== CPT2 (Carnitine O-palmitoyltransferase 2, mitochondrial) in Bos taurus ==

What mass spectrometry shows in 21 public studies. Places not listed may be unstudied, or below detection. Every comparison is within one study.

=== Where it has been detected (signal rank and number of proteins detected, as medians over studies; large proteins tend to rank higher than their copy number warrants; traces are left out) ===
- kidney [rank 230 of 5200 (1 study)]
- embryo [rank 300 of 1700 (1 study)]
- arcuate nucleus [rank 480 of 4300 (1 study)]
- rumen epithelium [rank 410 of 3000 (1 study)]
- endometrial epithelial cells [rank 340 of 1700 (1 study)]
- 8-12 cell embryo [rank 360 of 1600 (1 study)]
- 4-6 cell embryo [rank 370 of 1600 (1 study)]
- granulosa cells [rank 710 of 4100 (1 study)]
- sperm [rank 470 of 1700 (3 studies, 420 to 480)]
- submandibular gland [rank 760 of 3100 (1 study)]
- liver [rank 400 of 720 (1 study)]
- MDBK cells [rank 970 of 3100 (1 study)]
- MDBK cells (Bos taurus with Caprine alphaherpesvirus 1) [rank 990 of 3100 (1 study)]
- myoblasts [rank 1300 of 4800 (1 study)]
- anterior pituitary [rank 1100 of 3800 (1 study)]
- blastocyst [rank 940 of 2200 (2 studies, 610 to 1300)]
- testis [rank 1400 of 4400 (1 study)]
- cumulus cells [rank 1300 of 2100 (1 study)]
- corpus luteum [rank 1200 of 1700 (1 study)]

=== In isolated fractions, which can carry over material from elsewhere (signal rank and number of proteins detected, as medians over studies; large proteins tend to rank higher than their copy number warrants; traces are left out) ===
- heart, mitochondria [rank 170 of 3500 (1 study)]
- liver, membranes [rank 300 of 1000 (1 study)]

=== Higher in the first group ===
- estrous cycle day 8-12 vs day 5-7, in corpus luteum of German Fleckvieh dairy cows: 2.7x (n=8)
- pregnancy month 1-2 vs estrous cycle day 8-12, in corpus luteum of German Fleckvieh dairy cows: 2x (n=8)
- pregnancy month >7 vs month 1-2, in corpus luteum of German Fleckvieh dairy cows: 4.1x (n=8)
- conventional differentiation medium vs undifferentiated myoblasts in myoblast medium, in primary bovine myoblast lines derived from skeletal muscle and expanded in culture: 6.1x (n=2)

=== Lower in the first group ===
- estrous cycle day 3-4 vs day 1-2, in corpus luteum of German Fleckvieh dairy cows: 2.7x (n=8)